# Nicastrin (NCSTN), Homo sapiens (entries 1 to 246 of 985)

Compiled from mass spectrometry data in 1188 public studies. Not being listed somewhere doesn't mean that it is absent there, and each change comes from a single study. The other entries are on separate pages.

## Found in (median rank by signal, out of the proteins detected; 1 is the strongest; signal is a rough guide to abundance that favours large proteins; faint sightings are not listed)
• gastric cancer cell lines | #340 of 7500 (1 study)
• retinal pigment epithelium | #450 of 7100 (1 study)
• 3D bone model | #380 of 3300 (1 study)
• occipital artery | #420 of 4200 (1 study)
• temporal artery | #430 of 4200 (1 study)
• hepatocyte-like cells | #380 of 3300 (1 study)
• feces | #180 of 610 (1 study)
• stem cell-derived islets | #560 of 4700 (1 study)
• MNT-1 cells | #640 of 5800 (2 studies, 580 to 700)
• metastatic tumor | #400 of 2100 (1 study)
• sputum | #450 of 2600 (1 study)
• DU145 cells | #700 of 6200 (2 studies, 540 to 870)
• HEL cells | #700 of 5500 (1 study)
• gingival epithelial cells | #320 of 1100 (1 study)
• differentiated neurons | #550 of 3200 (1 study)
• blood | #570 of 3400 (1 study)
• ReN-derived astrocytes | #480 of 2300 (1 study)
• proximal tubular epithelial cells | #800 of 6400 (1 study)
• neural stem cells | #930 of 8400 (2 studies, 600 to 1300)
• CHME3 cells | #620 of 3800 (1 study)
• iPSC-derived astrocytes | #860 of 6800 (4 studies, 790 to 1100)
• bile duct | #710 of 4600 (1 study)
• CHP-212 cells | #470 of 1900 (1 study)
• carotid atherosclerotic plaque | #730 of 4400 (1 study)
• sweat | #340 of 920 (2 studies, 330 to 340)
• osteoblasts | #940 of 7100 (1 study)
• iPSC-derived macrophages | #750 of 4500 (4 studies, 670 to 1800)
• lung adenocarcinoma cells | #960 of 7100 (2 studies, 760 to 1200)
• hepatic stellate cells | #910 of 6400 (1 study)
• patient-derived tumoroids | #940 of 6600 (1 study)
• bone marrow stromal stem cells | #710 of 3700 (1 study)
• bladder cancer cell lines | #840 of 4900 (1 study)
• cholangiocytes | #1000 of 7500 (1 study)
• limbal epithelial stem cells | #780 of 4100 (1 study)
• UPMD2 cells | #690 of 3200 (1 study)
• VL-17A cells | #970 of 6100 (1 study)
• bronchoalveolar lavage fluid | #710 of 3200 (2 studies, 300 to 1100)
• diffuse intrinsic pontine glioma cells | #720 of 3300 (1 study)
• RERF-LC-KJ cells | #720 of 3300 (1 study)
• valve interstitial cells | #1100 of 7600 (1 study)
• LNCaP cells | #1000 of 6000 (7 studies, 630 to 1600)
• gingival fibroblasts (Homo sapiens with Human alphaherpesvirus 1) | #940 of 5200 (1 study)
• dermal microvascular endothelial cells | #1100 of 6700 (2 studies, 900 to 1200)
• Mast97 cells | #1200 of 8700 (1 study)
• bone marrow stromal cells | #710 of 2800 (2 studies, 530 to 890)
• NCI-H660 cells | #1300 of 9500 (1 study)
• MFM223 and MDA-MB-231 cells | #1100 of 6900 (1 study)
• N/TERT-1 keratinocytes | #1100 of 6900 (1 study)
• blood neutrophils | #840 of 3800 (9 studies, middle half 580 to 920)
• WM239A cells | #1200 of 7200 (1 study)
• Calu-3 cells | #1200 of 7400 (2 studies, 980 to 1400)
• prostate tumor orthograft (Homo sapiens with Mus musculus) | #760 of 3000 (1 study)
• HBLAK cells | #690 of 2400 (1 study)
• 1411H cells | #640 of 2100 (1 study)
• macrophages | #860 of 3600 (2 studies, 780 to 940)
• COR-L24 cells | #1300 of 8500 (1 study)
• CaOV3 cells | #1000 of 5000 (1 study)
• JHOC-5 cells | #1200 of 6900 (2 studies, 1100 to 1300)
• hESC-derived organoids | #1200 of 7200 (1 study)
• SH-SY5Y cells | #1300 of 7500 (11 studies, middle half 990 to 2400)
• IGROV1 cells | #1000 of 5200 (1 study)
• IMR-90 cells | #1300 of 7500 (1 study)
• NIH:OVCAR-3 cells | #1000 of 4900 (1 study)
• ARPE-19 cells | #1200 of 6600 (2 studies, 1000 to 1400)
• THP-1 cells | #1000 of 4400 (19 studies, middle half 780 to 1400)
• BE(2)-C cells | #1300 of 7400 (1 study)
• coronary artery smooth muscle cells | #900 of 3600 (2 studies)
• cancer-associated fibroblasts | #1200 of 6700 (2 studies)
• RMG-1 cells | #770 of 2500 (1 study)
• endothelial colony forming cells | #1400 of 8300 (1 study)
• OVSAHO cells | #1100 of 5000 (1 study)
• brain microvascular endothelial cells | #1100 of 4900 (5 studies, 1000 to 1700)
• hepatic progenitor cells | #920 of 3400 (1 study)
• NB1 cells | #1500 of 8300 (2 studies, 1100 to 1800)
• T24 cells | #1200 of 5700 (3 studies, 1000 to 2600)
• cardiac endothelial cells | #1500 of 8400 (1 study)
• lung microvascular endothelial cells | #1100 of 4600 (1 study)
• NT2 cells | #1300 of 6100 (2 studies, 1000 to 1500)
• HaCaT cells | #1300 of 6600 (5 studies, 1100 to 4500)
• NCI-H2030 cells | #1200 of 5600 (2 studies, 1000 to 1400)
• astrocytes (Homo sapiens with Human immunodeficiency virus 1 with Severe acute respiratory syndrome coronavirus 2) | #1200 of 5600 (1 study)
• pancreatic cancer cells | #1300 of 5900 (2 studies, 660 to 1900)
• neuroepithelial stem cells | #930 of 3200 (1 study)
• SaOS-2 cells | #1400 of 7000 (1 study)
• Flp-In T-REx 293 cells | #1500 of 8300 (1 study)
• giant cell tumor of bone cells | #1400 of 7000 (1 study)
• MOLM-13 cells | #1300 of 5800 (3 studies, 950 to 1800)
• skull | #1100 of 4200 (2 studies, 640 to 1500)
• melanoma | #1400 of 7300 (3 studies, 800 to 1600)
• iPSC-derived astrocytes (Homo sapiens with JC polyomavirus) | #1500 of 7600 (1 study)
• liver sinusoidal endothelial cells | #1400 of 6800 (1 study)
• meninges | #940 of 3100 (1 study)
• U-87 MG cells | #1500 of 7400 (3 studies, 1200 to 2600)
• iPSC-derived endothelial cells | #1400 of 6700 (1 study)
• microglia | #1400 of 7200 (1 study)
• monocyte-derived macrophages | #1100 of 4300 (9 studies, middle half 1100 to 1600)
• H460 cells | #1200 of 4800 (2 studies, 1100 to 1200)
• neural progenitor cells | #1400 of 6500 (4 studies, 1300 to 2600)
• MAST109 cells | #1600 of 8700 (1 study)
• iPSC-derived midbrain dopaminergic neurons | #1400 of 6800 (2 studies, 1300 to 1500)
• hCMEC/D3 cells | #1300 of 5500 (2 studies, 1000 to 1500)
• blood outgrowth endothelial cells | #1600 of 8300 (1 study)
• astrocytes (Homo sapiens with Severe acute respiratory syndrome coronavirus 2) | #1300 of 5600 (1 study)
• thoracic aorta | #1400 of 6800 (1 study)
• prostate | #1200 of 4700 (2 studies, 1100 to 1300)
• RD cells | #1500 of 7700 (2 studies, 1100 to 2000)
• TT cells | #1600 of 8100 (1 study)
• teratoma | #1000 of 3400 (1 study)
• H441 cells | #1500 of 7600 (3 studies, 1400 to 1800)
• AML blasts | #1300 of 5800 (2 studies, 1100 to 1600)
• CHLA-266 cells | #930 of 2700 (1 study)
• DKFZ-BT66 cells | #1400 of 5700 (1 study)
• umbilical vein endothelial cells | #1300 of 5600 (4 studies, 1000 to 1700)
• sperm | #1100 of 4000 (7 studies, 740 to 1900)
• KYSE-270 cells | #1600 of 8300 (1 study)
• UPMM2 cells | #990 of 3000 (1 study)
• breast tumor | #1200 of 4100 (7 studies, 580 to 2300)
• iPSC-derived cardiac cells | #1500 of 6800 (1 study)
• iPSC-derived dopaminergic neurons | #1700 of 8800 (1 study)
• granulosa cells | #1200 of 4000 (4 studies, 910 to 1800)
• iPSC-derived microglia | #1000 of 3100 (3 studies, 800 to 1300)
• organotypic epidermis | #1500 of 6700 (1 study)
• CD8+ T cells | #990 of 2900 (1 study)
• prostate cancer cells | #1500 of 7100 (3 studies, 350 to 2000)
• SU.86.86 cells | #1600 of 7900 (1 study)
• medulloblastoma tumor | #1700 of 8300 (1 study)
• HL-60 cells | #1300 of 5400 (5 studies, 870 to 2600)
• 92-1 cells | #1000 of 2900 (1 study)
• iPSC-derived neural cells | #1700 of 8300 (1 study)
• skin fibroblasts | #1200 of 4300 (8 studies, middle half 870 to 2000)
• SK-MEL-2 cells | #1500 of 6600 (1 study)
• iPSC-derived myoblasts | #1400 of 5700 (1 study)
• liver endothelial cells | #1700 of 8400 (1 study)
• A2780 cells | #1500 of 6100 (4 studies, 1000 to 2900)
• choroid plexus organoids | #1500 of 6300 (1 study)
• HFF-1 cells (Homo sapiens with Human betaherpesvirus 5) | #1300 of 5100 (1 study)
• Huh7 cells (Homo sapiens with SARS coronavirus) | #1500 of 6500 (1 study)
• peripheral blood AML blasts | #1400 of 5500 (1 study)
• UPMM3 cells | #1100 of 3200 (1 study)
• breast cell lines | #920 of 2300 (1 study)
• peripheral blood leukemia cells | #1400 of 5600 (3 studies, 1400 to 2000)
• pericytes (Homo sapiens with Human immunodeficiency virus 1 with Severe acute respiratory syndrome coronavirus 2) | #1500 of 6500 (1 study)
• intestine | #960 of 2600 (1 study)
• colon goblet cells | #1600 of 6800 (1 study)
• brainstem | #1200 of 4000 (1 study)
• LS1034 cells | #1700 of 7900 (1 study)
• brainstem organoids | #1000 of 3000 (1 study)
• keratinocytes | #1200 of 4100 (4 studies, 1000 to 2000)
• osteosarcoma cells | #1600 of 7100 (1 study)
• pericytes (Homo sapiens with Severe acute respiratory syndrome coronavirus 2) | #1500 of 6500 (1 study)
• BT-549 cells | #1600 of 7000 (3 studies, 870 to 2100)
• vertebra | #1400 of 5700 (1 study)
• OVCAR-3 cells | #1600 of 7300 (3 studies, 1200 to 3800)
• HUVEC | #1500 of 6500 (5 studies, 1300 to 2100)
• C3A cells | #1100 of 3400 (1 study)
• BEAS-2B cells | #1400 of 5100 (2 studies, 1200 to 1600)
• Tig120 fibroblasts | #1100 of 3500 (1 study)
• iris | #1000 of 2800 (1 study)
• Hs 578T cells | #1500 of 5800 (1 study)
• metastatic pancreatic ductal adenocarcinoma tumor | #1600 of 7000 (1 study)
• GP2d cells | #1500 of 6200 (1 study)
• colorectal cancer organoids | #1500 of 6200 (1 study)
• KCNR cells | #1800 of 8700 (1 study)
• esophagus | #1300 of 4600 (4 studies, 660 to 3800)
• PNT1A cells | #1400 of 5300 (1 study)
• bone marrow mesenchymal stem cells | #1500 of 5500 (2 studies, 1400 to 1500)
• SK-OV-3 cells | #1400 of 4900 (2 studies, 1200 to 1500)
• 22Rv1 cells | #1400 of 5200 (7 studies, 890 to 3500)
• kidney endothelial cells | #1800 of 8500 (1 study)
• colon organoids | #1500 of 5400 (2 studies, 830 to 2100)
• EA.hy926 cells | #1800 of 7900 (2 studies, 1500 to 2100)
• pancreatic cancer cell lines | #1200 of 3500 (1 study)
• iPSC-derived cardioids | #1400 of 4600 (1 study)
• olfactory bulb | #1200 of 3300 (1 study)
• iPSC-derived skeletal muscle cells | #680 of 1200 (1 study)
• AGS cells | #1500 of 5300 (3 studies, 1100 to 1500)
• SK-MEL-28 cells | #1700 of 7000 (2 studies, 1100 to 2200)
• cultured adipocytes | #1600 of 6000 (1 study)
• aortic endothelial cells | #1600 of 6100 (2 studies, 1500 to 1600)
• bone marrow | #1300 of 3800 (2 studies, 1100 to 1400)
• Calu-3 cells (Homo sapiens with Severe acute respiratory syndrome coronavirus 2) | #1700 of 7400 (4 studies, 1000 to 2600)
• BeWo b30 cells | #1300 of 4000 (1 study)
• lung endothelial cells | #1900 of 8500 (1 study)
• KM12C cells | #1700 of 6800 (1 study)
• patient-derived glioblastoma cells | #1300 of 4100 (1 study)
• 1BR3-hTERT cells | #1800 of 7400 (1 study)
• skin mast cells | #1100 of 2900 (1 study)
• iPSC-derived cardiomyocytes | #1600 of 6000 (7 studies, 1000 to 2300)
• T-REx-293 cells | #1700 of 7100 (2 studies, 1700 to 1800)
• kidney tubular epithelial cells | #2000 of 9200 (1 study)
• HFF-1 cells | #1400 of 4700 (4 studies, 1100 to 1700)
• RCC4 cells | #1600 of 6300 (1 study)
• MRC-5 cells | #1600 of 5900 (1 study)
• HepG2 cells | #1600 of 5800 (21 studies, middle half 1300 to 2100)
• THP-1 macrophages | #1300 of 4000 (10 studies, middle half 900 to 1900)
• induced neurons | #1600 of 5900 (5 studies, 660 to 3500)
• jejunal enteroids | #1700 of 6700 (1 study)
• pluripotent stem cells | #1600 of 5600 (1 study)
• NCI-H838 cells | #1200 of 3100 (1 study)
• DKFZ-BT40 cells | #1600 of 5600 (1 study)
• brain endothelial cells | #1900 of 8500 (1 study)
• OECM-1 cells | #1700 of 6700 (1 study)
• SIG-M5 cells | #1600 of 5800 (1 study)
• AML cells | #1600 of 5800 (4 studies, 1500 to 1800)
• HD-MB03 cells | #1400 of 4300 (2 studies, 800 to 2000)
• MCF10A cells | #1600 of 5600 (9 studies, middle half 1500 to 1900)
• Capan-2 cells | #1500 of 4900 (1 study)
• KURAMOCHI cells | #1500 of 5100 (1 study)
• ES-2 cells | #1500 of 4800 (1 study)
• astrocytes | #1400 of 4000 (3 studies, 1000 to 1500)
• SKM-1 cells | #1700 of 6000 (1 study)
• iPSC-derived midbrain progenitor cells | #1800 of 6700 (1 study)
• PC-3 cells | #1600 of 5800 (10 studies, middle half 1600 to 2100)
• mature monocyte-derived dendritic cells (Homo sapiens with human herpesvirus 1) | #1300 of 3800 (1 study)
• pancreatic islets | #1500 of 4700 (3 studies, 1000 to 1800)
• RD cells (Homo sapiens with Enterovirus A71) | #1100 of 2600 (1 study)
• skin organoid epidermis | #1800 of 7100 (1 study)
• medulloblastoma | #1900 of 7700 (2 studies, 1600 to 2200)
• intestinal epithelial cell monolayers | #1600 of 5500 (1 study)
• neutrophils | #1200 of 2900 (5 studies, 780 to 1600)
• MDA-MB-435 cells | #980 of 2000 (1 study)
• PL-21 cells | #1600 of 5700 (1 study)
• KM12SM cells | #1800 of 6700 (1 study)
• dermal fibroblasts | #1500 of 5000 (9 studies, middle half 900 to 1900)
• vertebra bone marrow | #1600 of 5400 (1 study)
• embryo | #750 of 1200 (1 study)
• K562 cells | #1700 of 6100 (19 studies, middle half 1400 to 2400)
• LX-2 cells | #1900 of 7300 (2 studies, 1700 to 2100)
• intestinal organoid monolayers (Homo sapiens with microbial community) | #1700 of 6300 (1 study)
• LGG275 astrocytoma cells | #1600 of 5300 (1 study)
• NB4 cells | #1500 of 4900 (2 studies, 1200 to 1900)
• HCT-15 cells | #1700 of 5900 (2 studies, 700 to 2700)
• cultured cancer cells | #2000 of 8300 (1 study)
• MV4-11 cells | #1800 of 6300 (6 studies, 1100 to 2500)
• NCI-H1975 cells | #1600 of 5500 (2 studies, 1400 to 1900)
• AMO-1 cells | #1600 of 5300 (1 study)
• MDA-MB-231-LM2 cells | #1700 of 5600 (1 study)
• pancreatic stellate cells | #1400 of 4200 (1 study)
• SK-HEP-1 cells | #1300 of 3600 (1 study)
• ME-1 cells | #1700 of 5800 (1 study)
• bone marrow mesenchymal stromal cells | #1500 of 4800 (2 studies, 1100 to 2000)
• H4 neuroglioma cells | #1300 of 3500 (1 study)
• Huh7 cells | #1900 of 7200 (11 studies, middle half 1100 to 2300)
• skin-derived mast cells | #1400 of 4100 (1 study)
• SW1463 cells | #2100 of 8600 (1 study)
• pancreatic β-like cell spheroids | #1100 of 2400 (1 study)